== Triticum aestivum Cold induced 16 (WCI16) [S6AWC2] ==

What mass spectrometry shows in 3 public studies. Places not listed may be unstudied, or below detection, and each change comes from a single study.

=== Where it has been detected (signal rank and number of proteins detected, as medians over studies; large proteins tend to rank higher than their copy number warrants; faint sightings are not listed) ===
* leaf	no. 300 of 2100 (2 studies, 12 to 580)
* root	no. 920 of 6100 (1 study)

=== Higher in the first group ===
* drought (20% PEG-6000, 8 days) vs control, in leaves of hydroponically grown wheat seedlings (cultivar Leningradskaya 6): 2.1-fold (n=3)